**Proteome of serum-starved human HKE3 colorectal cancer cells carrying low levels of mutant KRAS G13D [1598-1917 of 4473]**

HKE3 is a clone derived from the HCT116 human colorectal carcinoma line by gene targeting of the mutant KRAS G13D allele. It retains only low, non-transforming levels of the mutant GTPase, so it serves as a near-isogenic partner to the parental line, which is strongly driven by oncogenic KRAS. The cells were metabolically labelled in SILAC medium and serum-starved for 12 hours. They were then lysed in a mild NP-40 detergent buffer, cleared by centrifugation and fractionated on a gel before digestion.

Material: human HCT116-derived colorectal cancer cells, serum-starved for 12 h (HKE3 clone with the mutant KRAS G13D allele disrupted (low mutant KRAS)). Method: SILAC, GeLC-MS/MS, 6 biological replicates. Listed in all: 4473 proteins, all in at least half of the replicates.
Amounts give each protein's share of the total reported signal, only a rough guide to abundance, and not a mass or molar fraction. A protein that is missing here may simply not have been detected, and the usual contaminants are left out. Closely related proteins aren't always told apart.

gene	protein id	share (ppm)
SSRP1	Q08945	47
DDX39A	O00148	47
RALB	P11234	47
SARS2	Q9NP81	47
INTS3	Q68E01	46
CPSF7	Q8N684	46
CDK5RAP3	Q96JB5	46
TJP2	Q9UDY2	46
PDLIM5	Q96HC4	46
CDC42BPB	Q9Y5S2	46
PGAM5	Q96HS1	46
GDF15	Q99988	46
SLC16A1	P53985	46
ATP5PF	P18859	46
EXOSC1	Q9Y3B2	46
PPP1R8	Q12972	46
IMPDH1	P20839	46
NAGK	Q9UJ70	46
STX7	O15400	46
SH3BGRL	O75368	45
MON2	Q7Z3U7	45
LYPLA1	O75608	45
ABI1	Q8IZP0	45
MRPL1	Q9BYD6	45
LYPLA2	O95372	45
HLA-B	P01889	45
TMA7	Q9Y2S6	45
RAB3GAP1	Q15042	45
TIAL1	Q01085	45
HMOX1	P09601	45
TBC1D4	O60343	45
EIF2B2	P49770	45
PRPF4	O43172	45
KPNA4	O00629	45
MYL1/MYL3	P05976	45
UBA3	Q8TBC4	45
VPS4A	Q9UN37	45
DCPS	Q96C86	45
TMX2	Q9Y320	45
NELFB	Q8WX92	45
SIRT5	Q9NXA8	44
EXOSC10	Q01780	44
COX6B1	P14854	44
PTGFRN	Q9P2B2	44
CARHSP1	Q9Y2V2	44
NTMT1	Q9BV86	44
RAB3GAP2	Q9H2M9	44
SERPINB9	P50453	44
NAT10	Q9H0A0	44
TSTD1	Q8NFU3	44
HTATSF1	O43719	44
NDUFS2	O75306	44
CSTF3	Q12996	44
EBP	Q15125	44
PHLDA2	Q53GA4	44
SPTLC1	O15269	43
PSMG1	O95456	43
SYPL1	Q16563	43
PPP1R2/PPP1R2B	P41236	43
HEBP1	Q9NRV9	43
PXN	P49023	43
M6PR	P20645	43
EVI5L	Q96CN4	43
ENSA	O43768	43
FAM120A	Q9NZB2	43
UBR5	O95071	43
SEC13	P55735	43
TOP1	P11387	43
SMARCC2	Q8TAQ2	43
SLK	Q9H2G2	43
TRMT1	Q9NXH9	43
RHEB	Q15382	43
TRIP12	Q14669	42
SLFN5	Q08AF3	42
SIN3A	Q96ST3	42
NPTN	Q9Y639	42
CHCHD3	Q9NX63	42
STAM	Q92783	42
LAMTOR1	Q6IAA8	42
GGH	Q92820	42
PRPF31	Q8WWY3	42
HEXIM1	O94992	42
KDELR1	P24390	42
GLRX5	Q86SX6	42
CNN2	Q99439	42
MTDH	Q86UE4	42
NDUFV2	P19404	42
STRN3	Q13033	42
HDHD5	Q9BXW7	42
CKMT1A	P12532	42
CAMK2D	Q13557	42
GTF2B	Q00403	42
NUP43	Q8NFH3	42
LUC7L3	O95232	42
SLC12A2	P55011	42
RPS6KA1	Q15418	42
POLD1	P28340	41
NUCB2	P80303	41
CDK5RAP2	Q96SN8	41
TSR1	Q2NL82	41
CENPE	Q02224	41
AP3M1	Q9Y2T2	41
WDR82	Q6UXN9	41
ESRP1	Q6NXG1	41
KDM3B	Q7LBC6	41
RAB35	Q15286	41
ARMT1	Q9H993	41
GLRX	P35754	41
ITGAV	P06756	41
ACADSB	P45954	41
RNMT	O43148	41
ATP6V1E1	P36543	41
HNRNPAB	Q99729	41
PES1	O00541	41
NIT1	Q86X76	41
AP2M1	Q96CW1	41
APOO	Q9BUR5	41
UBE2H	P62256	41
XRN2	Q9H0D6	41
GNG5	P63218	41
PTGES2	Q9H7Z7	41
TOE1	Q96GM8	41
RPL13A	P40429	40
PRRC2C	Q9Y520	40
TUBG1/TUBG2	P23258	40
DCTN3	O75935	40
LEO1	Q8WVC0	40
ABCF3	Q9NUQ8	40
WDR5	P61964	40
UFM1	P61960	40
DHRS7	Q9Y394	40
CHMP2A	O43633	40
TOMM40	O96008	40
HNRNPDL	O14979	40
TACO1	Q9BSH4	40
DYNC1LI2	O43237	40
PPFIA1	Q13136	40
PSMD9	O00233	40
NUP160	Q12769	40
ERC1	Q8IUD2	40
PPP6R3	Q5H9R7	40
NUCB1	Q02818	40
CFL2	Q9Y281	40
KPNA3	O00505	40
UBE2S	Q16763	40
VPS37B	Q9H9H4	40
OSBPL8	Q9BZF1	39
BID	P55957	39
GMPPB	Q9Y5P6	39
F11R	Q9Y624	39
LARP1	Q6PKG0	39
RCL1	Q9Y2P8	39
TIPRL	O75663	39
RPIA	P49247	39
S100A2	P29034	39
RIDA	P52758	39
RAB11FIP1	Q6WKZ4	39
SAMHD1	Q9Y3Z3	39
MAP1S	Q66K74	39
ADISSP	Q9GZN8	39
KDM1A	O60341	39
CNPY3	Q9BT09	39
USP19	O94966	39
CLNS1A	P54105	39
WDR12	Q9GZL7	39
NDUFV1	P49821	39
CDK11B/CDK11A	P21127	39
FAM98B	Q52LJ0	39
IDH3G	P51553	39
UBE2A	P49459	39
DST	Q03001	39
C11orf68	Q9H3H3	38
TMED4	Q7Z7H5	38
RPS15	P62841	38
RHOC	P08134	38
P4HA1	P13674	38
MRPL14	Q6P1L8	38
EXOSC8	Q96B26	38
RTN3	O95197	38
STX12	Q86Y82	38
IFITM3	Q01628	38
OTUD6B	Q8N6M0	38
LAMTOR5	O43504	38
RER1	O15258	38
DUSP3	P51452	38
SEPTIN10	Q9P0V9	38
ABCD3	P28288	38
TST	Q16762	38
PELP1	Q8IZL8	38
PPIF	P30405	38
MSH2	P43246	37
HSPBP1	Q9NZL4	37
WASHC5	Q12768	37
PKN1	Q16512	37
UFC1	Q9Y3C8	37
METAP1	P53582	37
RANBP3	Q9H6Z4	37
HADH	Q16836	37
OXCT1	P55809	37
LAMB1	P07942	37
MOGS	Q13724	37
TTN	Q8WZ42	37
PUS7	Q96PZ0	37
NOB1	Q9ULX3	37
IFT25	Q9Y547	37
SLC25A22	Q9H936	37
GNAS	Q5JWF2	37
SMG1	Q96Q15	37
PKN2	Q16513	37
PSMG2	Q969U7	37
CPSF1	Q10570	37
HAT1	O14929	37
UQCRQ	O14949	37
RBP7	Q96R05	37
RALA	P11233	36
GIGYF2	Q6Y7W6	36
SMNDC1	O75940	36
CD151	P48509	36
RBM14	Q96PK6	36
NUP133	Q8WUM0	36
STT3B	Q8TCJ2	36
AP2S1	P53680	36
SQOR	Q9Y6N5	36
EXOSC4	Q9NPD3	36
SART1	O43290	36
HSP90AA4P	Q58FG1	36
TTC1	Q99614	36
ASCC3	Q8N3C0	36
MRPS23	Q9Y3D9	36
TIGAR	Q9NQ88	36
SLC25A10	Q9UBX3	36
SYNJ2BP	P57105	36
WDR11	Q9BZH6	36
MOCS2	O96033	36
CASK	O14936	35
PDHX	O00330	35
KLC2	Q9H0B6	35
PAIP1	Q9H074	35
ACYP1	P07311	35
EXOSC3	Q9NQT5	35
NCSTN	Q92542	35
CHMP5	Q9NZZ3	35
GIPC1	O14908	35
DDX47	Q9H0S4	35
ARL2	P36404	35
WDHD1	O75717	35
CPD	O75976	35
BAIAP2	Q9UQB8	35
PHKB	Q93100	35
CLDN3	O15551	35
SF3B4	Q15427	35
ENAH	Q8N8S7	35
SRSF7	Q16629	34
PRKAG1	P54619	34
UACA	Q9BZF9	34
PPP1R14B	Q96C90	34
HIBCH	Q6NVY1	34
ARID1A	O14497	34
TRNT1	Q96Q11	34
SCAMP3	O14828	34
ACTL6A	O96019	34
NEMF	O60524	34
TMEM214	Q6NUQ4	34
PIP4K2C	Q8TBX8	34
RAB25	P57735	34
HMGCL	P35914	34
ATP1B1	P05026	34
CDK2	P24941	34
BPNT2	Q9NX62	34
RELA	Q04206	34
DYNLL1	P63167	34
SRRM2	Q9UQ35	34
SCARB1	Q8WTV0	34
INPPL1	O15357	34
NDUFA9	Q16795	33
TMEM43	Q9BTV4	33
RABGGTB	P53611	33
ACSF3	Q4G176	33
NPC2	P61916	33
SRSF4	Q08170	33
RPL35	P42766	33
AIFM2	Q9BRQ8	33
NDUFB9	Q9Y6M9	33
EMC1	Q8N766	33
SCAMP2	O15127	33
NQO2	P16083	33
FAM114A2	Q9NRY5	33
DAG1	Q14118	33
SCAF8	Q9UPN6	33
SCARB2	Q14108	33
TBL1XR1	Q9BZK7	33
RRP12	Q5JTH9	33
LZIC	Q8WZA0	32
FAU	P62861	32
UROD	P06132	32
MRPS28	Q9Y2Q9	32
PODXL	O00592	32
NDUFA5	Q16718	32
INTS10	Q9NVR2	32
SQSTM1	Q13501	32
ABCC1	P33527	32
CHRAC1	Q9NRG0	32
ARHGEF12	Q9NZN5	32
NUDCD2	Q8WVJ2	32
KPNA1	P52294	32
CCS	O14618	32
SH3PXD2B	A1X283	32
MCTS1	Q9ULC4	32
PTK2	Q05397	31
PCYT1A	P49585	31
MRPL49	Q13405	31
PITHD1	Q9GZP4	31
BRK1	Q8WUW1	31
RPE	Q96AT9	31
CTSB	P07858	31
CHMP4A	Q9BY43	31
EFL1	Q7Z2Z2	31
CDA	P32320	31
EXOSC9	Q06265	31
CYB5A	P00167	31